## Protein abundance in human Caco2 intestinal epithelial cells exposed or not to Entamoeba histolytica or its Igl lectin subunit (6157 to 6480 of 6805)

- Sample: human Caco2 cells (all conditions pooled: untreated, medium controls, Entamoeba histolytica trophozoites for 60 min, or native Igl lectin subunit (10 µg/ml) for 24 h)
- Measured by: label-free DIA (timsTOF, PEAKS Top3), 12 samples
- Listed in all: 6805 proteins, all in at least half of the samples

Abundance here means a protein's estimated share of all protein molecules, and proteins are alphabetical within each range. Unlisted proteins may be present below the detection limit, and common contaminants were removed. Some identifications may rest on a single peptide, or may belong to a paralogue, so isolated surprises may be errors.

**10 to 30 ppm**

| gene | accession |
| --- | --- |
| ABCC2 | Q92887 |
| ADCY6 | O43306 |
| AFMID | Q63HM1 |
| AGO1 | Q9UL18 |
| AKR1B10 | O60218 |
| AKR1B15 | C9JRZ8 |
| ALDOB | P05062 |
| ALKBH6 | Q3KRA9 |
| ANK2 | Q01484 |
| ARHGEF35 | A5YM69 |
| ARID4B | Q4LE39 |
| ARL14EP | Q8N8R7 |
| ASB1 | Q9Y576 |
| ATF2 | P15336 |
| ATP5MK | Q96IX5 |
| BACE2 | Q9Y5Z0 |
| BRAF | P15056 |
| C1orf122 | Q6ZSJ8 |
| C4BPB | P20851 |
| C8orf33 | Q9H7E9 |
| CACUL1 | Q86Y37 |
| CCM2L | Q9NUG4 |
| CD63 | P08962 |
| CNOT2 | Q9NZN8 |
| CNOT6 | Q9ULM6 |
| CNTRL | Q7Z7A1 |
| CPM | P14384 |
| CSRP2 | Q16527 |
| CTAGE1 | Q96RT6 |
| DAPK1 | P53355 |
| DENND4A | Q7Z401 |
| DNAJB4 | Q9UDY4 |
| DYNC2I2 | Q96EX3 |
| EHD3 | Q9NZN3 |
| EIF5A2 | Q9GZV4 |
| ERBB2 | P04626 |
| ERLEC1 | Q96DZ1 |
| FAM20B | O75063 |
| FBXO28 | Q9NVF7 |
| FEM1B | Q9UK73 |
| FHIT | P49789 |
| FOXP4 | Q8IVH2 |
| GAS2L1 | Q99501 |
| GATC | O43716 |
| GEMIN7 | Q9H840 |
| HELQ | Q8TDG4 |
| HSP90AB4P | Q58FF6 |
| ID1 | P41134 |
| KBTBD7 | Q8WVZ9 |
| KDELR2 | P33947 |
| KIRREL2 | Q6UWL6 |
| KTI12 | Q96EK9 |
| LAD1 | O00515 |
| LDAH | Q9H6V9 |
| LRCH3 | Q96II8 |
| MAGOHB | Q96A72 |
| MAP2K7 | O14733 |
| MAP3K11 | Q16584 |
| MAPK8 | P45983 |
| MAT1A | Q00266 |
| METTL18 | O95568 |
| MICU2 | Q8IYU8 |
| MPG | P29372 |
| MRAS | O14807 |
| MSRB1 | Q9NZV6 |
| MVB12A | Q96EY5 |
| NME3 | Q13232 |
| OXLD1 | Q5BKU9 |
| P4HTM | Q9NXG6 |
| PDPK2P | Q6A1A2 |
| PHACTR4 | Q8IZ21 |
| PIAS4 | Q8N2W9 |
| PLD5 | Q8N7P1 |
| PLLP | Q9Y342 |
| PNPLA4 | P41247 |
| PPM1D | O15297 |
| PTCH1 | Q13635 |
| PTGFRN | Q9P2B2 |
| PTGR3 | Q8N4Q0 |
| RAB27A | P51159 |
| RAB9B | Q9NP90 |
| RALGAPA1 | Q6GYQ0 |
| RASSF8 | Q8NHQ8 |
| RBMXL1 | Q96E39 |
| RGL3 | Q3MIN7 |
| RIPK2 | O43353 |
| RNF25 | Q96BH1 |
| RPL7L1 | Q6DKI1 |
| RUNDC1 | Q96C34 |
| SDHAF4 | Q5VUM1 |
| SELENOI | Q9C0D9 |
| SLC6A6 | P31641 |
| SMPDL3A | Q92484 |
| SSR1 | P43307 |
| STEEP1 | Q9H5V9 |
| SULT1A1 | P50225 |
| TFAP4 | Q01664 |
| TIA1 | P31483 |
| TMEM63A | O94886 |
| TNS2 | Q63HR2 |
| TOP1MT | Q969P6 |
| TRAPPC5 | Q8IUR0 |
| TRIM2 | Q9C040 |
| TUBGCP4 | Q9UGJ1 |
| TWNK | Q96RR1 |
| UBE2Q1 | Q7Z7E8 |
| URM1 | Q9BTM9 |
| VAMP3 | Q15836 |
| WASH6P | Q9NQA3 |
| ZNF195 | O14628 |
| ZNF578 | Q96N58 |
| ZNF75D | P51815 |

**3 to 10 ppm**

| gene name | protein id |
| --- | --- |
| ABI2 | Q9NYB9 |
| ACYP1 | P07311 |
| ADD2 | P35612 |
| ADPGK | Q9BRR6 |
| AIF1L | Q9BQI0 |
| ALKBH1 | Q13686 |
| APOBEC3D | Q96AK3 |
| ARAP2 | Q8WZ64 |
| ARHGAP23 | Q9P227 |
| ARSB | P15848 |
| C4A | P0C0L4 |
| C4B | P0C0L5 |
| CAMKK2 | Q96RR4 |
| CASD1 | Q96PB1 |
| CBLL1 | Q75N03 |
| CCDC77 | Q9BR77 |
| CCNA2 | P20248 |
| CCNJL | Q8IV13 |
| CDIPT | O14735 |
| CDK8 | P49336 |
| CDKN2B | P42772 |
| CEP128 | Q6ZU80 |
| CETN1 | Q12798 |
| CFAP91 | Q7Z4T9 |
| CHML | P26374 |
| CLASRP | Q8N2M8 |
| CLIC5 | Q9NZA1 |
| CLPTM1 | O96005 |
| COL4A2 | P08572 |
| COLGALT2 | Q8IYK4 |
| COMMD2 | Q86X83 |
| CPNE5 | Q9HCH3 |
| CPNE7 | Q9UBL6 |
| CPNE8 | Q86YQ8 |
| CRTC1 | Q6UUV9 |
| CUX2 | O14529 |
| DDX25 | Q9UHL0 |
| DDX51 | Q8N8A6 |
| DERL1 | Q9BUN8 |
| DIS3L | Q8TF46 |
| DNAH6 | Q9C0G6 |
| DNAJC15 | Q9Y5T4 |
| DNAJC17 | Q9NVM6 |
| DNM1 | Q05193 |
| DSEL | Q8IZU8 |
| DUS4L | O95620 |
| DYNC2I1 | Q8WVS4 |
| ELAVL2 | Q12926 |
| ELAVL4 | P26378 |
| EVL | Q9UI08 |
| EZH1 | Q92800 |
| FAM32A | Q9Y421 |
| FAM50B | Q9Y247 |
| FBXL5 | Q9UKA1 |
| FBXO38 | Q6PIJ6 |
| FHIP1A | Q05DH4 |
| FKBP8 | Q14318 |
| FLNC | Q14315 |
| FOXA1 | P55317 |
| FSAF1 | Q8NDD1 |
| GALNT11 | Q8NCW6 |
| GEMIN2 | O14893 |
| GMEB2 | Q9UKD1 |
| GNB4 | Q9HAV0 |
| H1-1 | Q02539 |
| HDGFL3 | Q9Y3E1 |
| HDHD2 | Q9H0R4 |
| HERC5 | Q9UII4 |
| HMGN2 | P05204 |
| HSP90AA4P | Q58FG1 |
| IDH3G | P51553 |
| JMJD8 | Q96S16 |
| KANK2 | Q63ZY3 |
| KAT2A | Q92830 |
| KCTD3 | Q9Y597 |
| KDM4A | O75164 |
| KDM5B | Q9UGL1 |
| KIAA0319L | Q8IZA0 |
| KIF3C | O14782 |
| KLHL18 | O94889 |
| KLHL42 | Q9P2K6 |
| KPNA7 | A9QM74 |
| KYNU | Q16719 |
| LAMTOR5 | O43504 |
| LARP1B | Q659C4 |
| LENG8 | Q96PV6 |
| LIPA | P38571 |
| LRRC20 | Q8TCA0 |
| LZTS2 | Q9BRK4 |
| MACROH2A2 | Q9P0M6 |
| MAP4K3 | Q8IVH8 |
| MED26 | O95402 |
| METTL2A | Q96IZ6 |
| MIER2 | Q8N344 |
| MIGA1 | Q8NAN2 |
| MMRN1 | Q13201 |
| MRPL17 | Q9NRX2 |
| MRPL2 | Q5T653 |
| MRPL23 | Q16540 |
| MRPL51 | Q4U2R6 |
| MRPL54 | Q6P161 |
| MRPL57 | Q9BQC6 |
| MSH3 | P20585 |
| MSTO1 | Q9BUK6 |
| MT1E | P04732 |
| MT1G | P13640 |
| MT1M | Q8N339 |
| MT1X | P80297 |
| MT2A | P02795 |
| MTMR1 | Q13613 |
| MTPAP | Q9NVV4 |
| MTRF1 | O75570 |
| NACC2 | Q96BF6 |
| NARF | Q9UHQ1 |
| NCOA6 | Q14686 |
| NGLY1 | Q96IV0 |
| NTAQ1 | Q96HA8 |
| NTRK2 | Q16620 |
| NTRK3 | Q16288 |
| NUMBL | Q9Y6R0 |
| OSBPL8 | Q9BZF1 |
| PAK4 | O96013 |
| PARP16 | Q8N5Y8 |
| PARP9 | Q8IXQ6 |
| PDE3A | Q14432 |
| PHF6 | Q8IWS0 |
| PIGW | Q7Z7B1 |
| PITPNM3 | Q9BZ71 |
| PLXNA3 | P51805 |
| POT1 | Q9NUX5 |
| PREB | Q9HCU5 |
| PRKAR2B | P31323 |
| PRODH2 | Q9UF12 |
| PRXL2B | Q8TBF2 |
| PSMB9 | P28065 |
| PTPMT1 | Q8WUK0 |
| PYGO2 | Q9BRQ0 |
| RAB3D | O95716 |
| RALGAPA2 | Q2PPJ7 |
| RARA | P10276 |
| RASA3 | Q14644 |
| RBM7 | Q9Y580 |
| RBMS1 | P29558 |
| RBMS3 | Q6XE24 |
| RCOR3 | Q9P2K3 |
| RGN | Q15493 |
| RGPD1 | P0DJD0 |
| RGPD2 | P0DJD1 |
| RNF10 | Q8N5U6 |
| RNF19B | Q6ZMZ0 |
| RNF216 | Q9NWF9 |
| RPS6KA5 | O75582 |
| RPS6KA6 | Q9UK32 |
| SARG | Q9BW04 |
| SCNM1 | Q9BWG6 |
| SH3GL2 | Q99962 |
| SIL1 | Q9H173 |
| SLAIN1 | Q8ND83 |
| SLC12A8 | A0AV02 |
| SLC25A39 | Q9BZJ4 |
| SLC27A1 | Q6PCB7 |
| SLC27A2 | O14975 |
| SLC52A2 | Q9HAB3 |
| SLCO2B1 | O94956 |
| SNX18 | Q96RF0 |
| SPNS1 | Q9H2V7 |
| SS18 | Q15532 |
| STIM1 | Q13586 |
| SYTL3 | Q4VX76 |
| TANGO6 | Q9C0B7 |
| TANK | Q92844 |
| TBPL2 | Q6SJ96 |
| TCF20 | Q9UGU0 |
| TERT | O14746 |
| TEX2 | Q8IWB9 |
| TFAP2C | Q92754 |
| TGM4 | P49221 |
| TLK2 | Q86UE8 |
| TMEM201 | Q5SNT2 |
| TMEM260 | Q9NX78 |
| TMEM41B | Q5BJD5 |
| TMUB1 | Q9BVT8 |
| TOP3B | O95985 |
| TOR1AIP1 | Q5JTV8 |
| TRAF6 | Q9Y4K3 |
| TRAM1 | Q15629 |
| TRUB2 | O95900 |
| TUBB8B | A6NNZ2 |
| TUBGCP6 | Q96RT7 |
| UBA52 | P62987 |
| UBE2A | P49459 |
| UBE2Q2 | Q8WVN8 |
| UTP23 | Q9BRU9 |
| VARS2 | Q5ST30 |
| WDFY2 | Q96P53 |
| WDR43 | Q15061 |
| YIPF2 | Q9BWQ6 |
| YTHDC1 | Q96MU7 |
| ZBTB17 | Q13105 |
| ZBTB7A | O95365 |
| ZFAND1 | Q8TCF1 |
| ZFX | P17010 |
| ZNF335 | Q9H4Z2 |
| ZNF346 | Q9UL40 |
| ZNF417 | Q8TAU3 |
| ZNF432 | O94892 |
| ZNF445 | P59923 |
| ZNF512B | Q96KM6 |
| ZNF587 | Q96SQ5 |
| ZNF8 | P17098 |
| ZNF800 | Q2TB10 |
| ZNF830 | Q96NB3 |